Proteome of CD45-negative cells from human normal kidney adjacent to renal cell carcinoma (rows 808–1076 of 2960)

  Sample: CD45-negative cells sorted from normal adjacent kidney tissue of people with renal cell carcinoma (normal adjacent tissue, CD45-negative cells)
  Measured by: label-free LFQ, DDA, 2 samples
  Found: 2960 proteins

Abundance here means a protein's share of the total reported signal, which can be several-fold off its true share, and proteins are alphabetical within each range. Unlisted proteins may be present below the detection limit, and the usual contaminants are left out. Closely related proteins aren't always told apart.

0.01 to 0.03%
Gene name	Accession	Protein
AASS	Q9UDR5	Alpha-aminoadipic semialdehyde synthase, mitochondrial
ABHD14B	Q96IU4	Putative protein-lysine deacylase ABHD14B
ABLIM1	O14639	Actin-binding LIM protein 1
ACAD11	Q709F0	Acyl-CoA dehydrogenase family member 11
ACIN1	Q9UKV3	Apoptotic chromatin condensation inducer in the nucleus
ACLY	P53396	ATP-citrate synthase
ACOT13	Q9NPJ3	Acyl-coenzyme A thioesterase 13
ACOT9	Q9Y305	Acyl-coenzyme A thioesterase 9, mitochondrial
ACOX2	Q99424	Peroxisomal acyl-coenzyme A oxidase 2
ADH1B	P00325	All-trans-retinol dehydrogenase [NAD(+)] ADH1B
AIF1L	Q9BQI0	Allograft inflammatory factor 1-like
AMACR	Q9UHK6	Alpha-methylacyl-CoA racemase
AOC3	Q16853	Amine oxidase [copper-containing] 3
APMAP	Q9HDC9	Adipocyte plasma membrane-associated protein
APOC3	P02656	Apolipoprotein C-III
APOD	P05090	Apolipoprotein D
APOE	P02649	Apolipoprotein E
APOH	P02749	Beta-2-glycoprotein 1
ARL8B	Q9NVJ2	ADP-ribosylation factor-like protein 8B
ARPC1A	Q92747	Actin-related protein 2/3 complex subunit 1A
ATP5IF1	Q9UII2	ATPase inhibitor, mitochondrial
ATP6V1C1	P21283	V-type proton ATPase subunit C 1
ATP6V1D	Q9Y5K8	V-type proton ATPase subunit D
BCAM	P50895	Basal cell adhesion molecule
BCLAF1	Q9NYF8	Bcl-2-associated transcription factor 1
BGN	P21810	Biglycan
CAVIN3	Q969G5	Caveolae-associated protein 3
CD81	P60033	CD81 antigen
CDC42	P60953	Cell division control protein 42 homolog
CES2	O00748	Cocaine esterase
CFD	P00746	Complement factor D
CHMP4B	Q9H444	Charged multivesicular body protein 4b
CIRBP	Q14011	Cold-inducible RNA-binding protein
CLINT1	Q14677	Clathrin interactor 1
CNPY2	Q9Y2B0	Protein canopy homolog 2
COBLL1	Q53SF7	Cordon-bleu protein-like 1
COL6A1	P12109	Collagen alpha-1(VI) chain
COL6A3	P12111	Collagen alpha-3(VI) chain
COMT	P21964	Catechol O-methyltransferase
COPG1	Q9Y678	Coatomer subunit gamma-1
COQ9	O75208	Ubiquinone biosynthesis protein COQ9, mitochondrial
CPNE3	O75131	Copine-3
CPT1A	P50416	Carnitine O-palmitoyltransferase 1, liver isoform
CTSZ	Q9UBR2	Cathepsin Z
DAO	P14920	D-amino-acid oxidase
DARS1	P14868	Aspartate--tRNA ligase, cytoplasmic
DARS2	Q6PI48	Aspartate--tRNA ligase, mitochondrial
DBNL	Q9UJU6	Drebrin-like protein
DCTN1	Q14203	Dynactin subunit 1
DDAH2	O95865	Putative hydrolase DDAH2
DDT/DDTL	P30046	D-dopachrome decarboxylase
DECR2	Q9NUI1	Peroxisomal 2,4-dienoyl-CoA reductase [(3E)-enoyl-CoA-producing]
DEK	P35659	Protein DEK
DGLUCY	Q7Z3D6	D-glutamate cyclase, mitochondrial
DHTKD1	Q96HY7	2-oxoadipate dehydrogenase complex component E1
DIABLO	Q9NR28	Diablo IAP-binding mitochondrial protein
DNAJB11	Q9UBS4	DnaJ homolog subfamily B member 11
DNPEP	Q9ULA0	Aspartyl aminopeptidase
DPP4	P27487	Dipeptidyl peptidase 4
DPYSL3	Q14195	Dihydropyrimidinase-related protein 3
DSTN	P60981	Destrin
EIF2S3/EIF2S3B	P41091	Eukaryotic translation initiation factor 2 subunit 3
ELAVL1	Q15717	ELAV-like protein 1
EPCAM	P16422	Epithelial cell adhesion molecule
EPHX2	P34913	Bifunctional epoxide hydrolase 2
ERAP1	Q9NZ08	Endoplasmic reticulum aminopeptidase 1
FABP1	P07148	Fatty acid-binding protein, liver
FABP3	P05413	Fatty acid-binding protein, heart
FAM151A	Q8WW52	Protein FAM151A
FARP1	Q9Y4F1	FERM, ARHGEF and pleckstrin domain-containing protein 1
FKBP1A	P62942	Peptidyl-prolyl cis-trans isomerase FKBP1A
FLOT2	Q14254	Flotillin-2
FTCD	O95954	Formimidoyltransferase-cyclodeaminase
G6PD	P11413	Glucose-6-phosphate 1-dehydrogenase
GLYATL1	Q969I3	Glycine N-acyltransferase-like protein 1
GNG12	Q9UBI6	Guanine nucleotide-binding protein G(I)/G(S)/G(O) subunit gamma-12
GPD1	P21695	Glycerol-3-phosphate dehydrogenase [NAD(+)], cytoplasmic
GPX4	P36969	Phospholipid hydroperoxide glutathione peroxidase GPX4
GRPEL1	Q9HAV7	GrpE protein homolog 1, mitochondrial
GTF2I	P78347	General transcription factor II-I
HDAC1	Q13547	Histone deacetylase 1
HEXB	P07686	Beta-hexosaminidase subunit beta
HLA-DRB1	P01911	HLA class II histocompatibility antigen, DRB1 beta chain
HMGN1	P05114	Non-histone chromosomal protein HMG-14
HMGN4	O00479	High mobility group nucleosome-binding domain-containing protein 4
IDH1	O75874	Isocitrate dehydrogenase [NADP] cytoplasmic
IDH3G	P51553	Isocitrate dehydrogenase [NAD] subunit gamma, mitochondrial
IFI16	Q16666	Gamma-interferon-inducible protein 16
ILVBL	A1L0T0	2-hydroxyacyl-CoA lyase 2
ITIH2	P19823	Inter-alpha-trypsin inhibitor heavy chain H2
KARS1	Q15046	Lysine--tRNA ligase
KCTD12	Q96CX2	BTB/POZ domain-containing protein KCTD12
KHK	P50053	Ketohexokinase
KIF5B	P33176	Kinesin-1 heavy chain
KNG1	P01042	Kininogen-1
LACTB	P83111	Serine beta-lactamase-like protein LACTB, mitochondrial
LCP1	P13796	Plastin-2
LIN7C	Q9NUP9	Protein lin-7 homolog C
LMAN1	P49257	Protein ERGIC-53
MAPK1	P28482	Mitogen-activated protein kinase 1
ME2	P23368	NAD-dependent malic enzyme, mitochondrial
MGST3	O14880	Glutathione S-transferase 3, mitochondrial
MRPL12	P52815	Large ribosomal subunit protein bL12m
MTHFD1	P11586	C-1-tetrahydrofolate synthase, cytoplasmic
MYDGF	Q969H8	Myeloid-derived growth factor
MYH14	Q7Z406	Myosin-14
MYLK	Q15746	Myosin light chain kinase, smooth muscle
MYO1B	O43795	Unconventional myosin-Ib
NAP1L4	Q99733	Nucleosome assembly protein 1-like 4
NDUFA13	Q9P0J0	NADH dehydrogenase [ubiquinone] 1 alpha subcomplex subunit 13
NDUFA6	P56556	NADH dehydrogenase [ubiquinone] 1 alpha subcomplex subunit 6
NDUFAB1	O14561	Acyl carrier protein, mitochondrial
NDUFB7	P17568	NADH dehydrogenase [ubiquinone] 1 beta subcomplex subunit 7
NOP58	Q9Y2X3	Nucleolar protein 58
NPEPPS	P55786	Puromycin-sensitive aminopeptidase
NUCKS1	Q9H1E3	Nuclear ubiquitous casein and cyclin-dependent kinase substrate 1
ORM1	P02763	Alpha-1-acid glycoprotein 1
PACSIN2	Q9UNF0	Protein kinase C and casein kinase substrate in neurons protein 2
PALM2AKAP2	Q9Y2D5	PALM2-AKAP2 fusion protein
PAPSS2	O95340	Bifunctional 3'-phosphoadenosine 5'-phosphosulfate synthase 2
PARVA	Q9NVD7	Alpha-parvin
PCBP2	Q15366	Poly(rC)-binding protein 2
PCK1	P35558	Phosphoenolpyruvate carboxykinase, cytosolic [GTP]
PCMT1	P22061	Protein-L-isoaspartate(D-aspartate) O-methyltransferase
PDHX	O00330	Pyruvate dehydrogenase protein X component, mitochondrial
PDIA5	Q14554	Protein disulfide-isomerase A5
PECR	Q9BY49	Peroxisomal trans-2-enoyl-CoA reductase
PGM1	P36871	Phosphoglucomutase-1
PGRMC1	O00264	Membrane-associated progesterone receptor component 1
PICALM	Q13492	Phosphatidylinositol-binding clathrin assembly protein
PITRM1	Q5JRX3	Presequence protease, mitochondrial
PLIN3	O60664	Perilipin-3
PPA1	Q15181	Inorganic pyrophosphatase
PPP1R12A	O14974	Protein phosphatase 1 regulatory subunit 12A
PPP2CA	P67775	Serine/threonine-protein phosphatase 2A catalytic subunit alpha isoform
PPT1	P50897	Palmitoyl-protein thioesterase 1
PSMA3	P25788	Proteasome subunit alpha type-3
PSMA4	P25789	Proteasome subunit alpha type-4
PSMA5	P28066	Proteasome subunit alpha type-5
PSMB1	P20618	Proteasome subunit beta type-1
PSMD4	P55036	26S proteasome non-ATPase regulatory subunit 4
PTGES2	Q9H7Z7	Prostaglandin E synthase 2
PXN	P49023	Paxillin
RAB10	P61026	Ras-related protein Rab-10
RAB1A	P62820	Ras-related protein Rab-1A
RAB2A/RAB2B	P61019	Ras-related protein Rab-2A
RAB5C	P51148	Ras-related protein Rab-5C
RAB6A/RAB6B	P20340	Ras-related protein Rab-6A
RARS1	P54136	Arginine--tRNA ligase, cytoplasmic
RBM3	P98179	RNA-binding protein 3
RCC1	P18754	Regulator of chromosome condensation
REEP5	Q00765	Receptor expression-enhancing protein 5
RPL10	P27635	Large ribosomal subunit protein uL16
RPL10A	P62906	Large ribosomal subunit protein uL1
RPL13	P26373	Large ribosomal subunit protein eL13
RPL23A	P62750	Large ribosomal subunit protein uL23
RPL4	P36578	Large ribosomal subunit protein uL4
RPL5	P46777	Large ribosomal subunit protein uL18
RPL7	P18124	Large ribosomal subunit protein uL30
RPS13	P62277	Small ribosomal subunit protein uS15
RPS14	P62263	Small ribosomal subunit protein uS11
RPS15A	P62244	Small ribosomal subunit protein uS8
RPS18	P62269	Small ribosomal subunit protein uS13
RPS6	P62753	Small ribosomal subunit protein eS6
RPS7	P62081	Small ribosomal subunit protein eS7
RPS8	P62241	Small ribosomal subunit protein eS8
RUVBL1	Q9Y265	RuvB-like 1
RUVBL2	Q9Y230	RuvB-like 2
S100A4	P26447	Protein S100-A4
SEC13	P55735	Protein SEC13 homolog
SELENBP1	Q13228	Methanethiol oxidase
SERBP1	Q8NC51	SERPINE1 mRNA-binding protein 1
SERPINB1	P30740	Leukocyte elastase inhibitor
SERPINB6	P35237	Serpin B6
SF3A1	Q15459	Splicing factor 3A subunit 1
SF3B2	Q13435	Splicing factor 3B subunit 2
SFXN2	Q96NB2	Sideroflexin-2
SLC25A1	P53007	Tricarboxylate transport protein, mitochondrial
SLC25A24	Q6NUK1	Mitochondrial adenyl nucleotide antiporter SLC25A24
SLC27A2	O14975	Long-chain fatty acid transport protein 2
SLC4A4	Q9Y6R1	Electrogenic sodium bicarbonate cotransporter 1
SMC3	Q9UQE7	Structural maintenance of chromosomes protein 3
SNRPA	P09012	U1 small nuclear ribonucleoprotein A
SNRPD3	P62318	Small nuclear ribonucleoprotein Sm D3
SNRPN/SNRPB	P63162	Small nuclear ribonucleoprotein-associated protein N
SRI	P30626	Sorcin
SRRT	Q9BXP5	Serrate RNA effector molecule homolog
SRSF10	O75494	Serine/arginine-rich splicing factor 10
SRSF9	Q13242	Serine/arginine-rich splicing factor 9
STAT3	P40763	Signal transducer and activator of transcription 3
SUB1	P53999	Activated RNA polymerase II transcriptional coactivator p15
SYNE2	Q8WXH0	Nesprin-2
TFG	Q92734	Protein TFG
TGFB1I1	O43294	Transforming growth factor beta-1-induced transcript 1 protein
TIMM9	Q9Y5J7	Mitochondrial import inner membrane translocase subunit Tim9
TINAGL1	Q9GZM7	Tubulointerstitial nephritis antigen-like
TKFC	Q3LXA3	Triokinase/FMN cyclase
TMED7	Q9Y3B3	Transmembrane emp24 domain-containing protein 7
TMPO	P42167	Lamina-associated polypeptide 2, isoforms beta/gamma
TOMM70	O94826	Mitochondrial import receptor subunit TOM70
TOP1	P11387	DNA topoisomerase 1
U2AF2	P26368	Splicing factor U2AF 65 kDa subunit
UBE2N/UBE2NL	P61088	Ubiquitin-conjugating enzyme E2 N
UGT1A9/UGT1A8	O60656	UDP-glucuronosyltransferase 1A9
VAMP3	Q15836	Vesicle-associated membrane protein 3
VPS29	Q9UBQ0	Vacuolar protein sorting-associated protein 29
WARS2	Q9UGM6	Tryptophan--tRNA ligase, mitochondrial

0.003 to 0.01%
Gene name	Accession	Name
AK1	P00568	Adenylate kinase isoenzyme 1
ANP32B	Q92688	Acidic leucine-rich nuclear phosphoprotein 32 family member B
AP1B1	Q10567	AP-1 complex subunit beta-1
AP2A1	O95782	AP-2 complex subunit alpha-1
ATP5ME	P56385	ATP synthase F(0) complex subunit e, mitochondrial
ATP6V0A1	Q93050	V-type proton ATPase 116 kDa subunit a 1
C4B	P0C0L5	Complement C4-B
CAMK2D	Q13557	Calcium/calmodulin-dependent protein kinase type II subunit delta
CBX5	P45973	Chromobox protein homolog 5
CLTB	P09497	Clathrin light chain B
CORO1C	Q9ULV4	Coronin-1C
COX7A2L	O14548	Cytochrome c oxidase subunit 7A2-like, mitochondrial
DAB2	P98082	Disabled homolog 2
DNAJA2	O60884	DnaJ homolog subfamily A member 2
DNAJA3	Q96EY1	DnaJ homolog subfamily A member 3, mitochondrial
ECHDC2	Q86YB7	Enoyl-CoA hydratase domain-containing protein 2, mitochondrial
EFHD2	Q96C19	EF-hand domain-containing protein D2
FAM120A	Q9NZB2	Constitutive coactivator of PPAR-gamma-like protein 1
FAM162A	Q96A26	Protein FAM162A
GDI1	P31150	Rab GDP dissociation inhibitor alpha
GIMAP4	Q9NUV9	GTPase IMAP family member 4
GLB1	P16278	Beta-galactosidase
GNAQ	P50148	Guanine nucleotide-binding protein G(q) subunit alpha
H3C1	P68431	Histone H3.1
HNRNPAB	Q99729	Heterogeneous nuclear ribonucleoprotein A/B
HPRT1	P00492	Hypoxanthine-guanine phosphoribosyltransferase
HSPA12B	Q96MM6	Heat shock 70 kDa protein 12B
IGHV3-74/IGHV3-66/IGHV3-30-3/…	A0A0B4J1X5	Immunoglobulin heavy variable 3-74
L2HGDH	Q9H9P8	L-2-hydroxyglutarate dehydrogenase, mitochondrial
LAMP2	P13473	Lysosome-associated membrane glycoprotein 2
LAMTOR5	O43504	Ragulator complex protein LAMTOR5
LANCL1	O43813	Glutathione S-transferase LANCL1
MICOS13	Q5XKP0	MICOS complex subunit MIC13
NCKAP1	Q9Y2A7	Nck-associated protein 1
NDUFB4	O95168	NADH dehydrogenase [ubiquinone] 1 beta subcomplex subunit 4
OCIAD2	Q56VL3	OCIA domain-containing protein 2
OTUB1	Q96FW1	Ubiquitin thioesterase OTUB1
PEPD	P12955	Xaa-Pro dipeptidase
PSMA2	P25787	Proteasome subunit alpha type-2
PSMB3	P49720	Proteasome subunit beta type-3
PSMC1	P62191	26S proteasome regulatory subunit 4
PSMC2	P35998	26S proteasome regulatory subunit 7
PSMD11	O00231	26S proteasome non-ATPase regulatory subunit 11
RAD23B	P54727	UV excision repair protein RAD23 homolog B
RECQL	P46063	ATP-dependent DNA helicase Q1
RPL28	P46779	Large ribosomal subunit protein eL28
RPN2	P04844	Dolichyl-diphosphooligosaccharide--protein glycosyltransferase subunit 2
RPS20	P60866	Small ribosomal subunit protein uS10
RPS27	P42677	Small ribosomal subunit protein eS27
RPS28	P62857	Small ribosomal subunit protein eS28
RPS29	P62273	Small ribosomal subunit protein uS14
SEC22B	O75396	Vesicle-trafficking protein SEC22b
SLC25A4	P12235	ADP/ATP translocase 1
SNRPA1	P09661	U2 small nuclear ribonucleoprotein A'
SNRPC	P09234	U1 small nuclear ribonucleoprotein C
SNRPF	P62306	Small nuclear ribonucleoprotein F
SNX5	Q9Y5X3	Sorting nexin-5
SRSF6	Q13247	Serine/arginine-rich splicing factor 6
STIP1	P31948	Stress-induced-phosphoprotein 1
TIMM13	Q9Y5L4	Mitochondrial import inner membrane translocase subunit Tim13
TMT1A	Q9H8H3	Thiol S-methyltransferase TMT1A
VASP	P50552	Vasodilator-stimulated phosphoprotein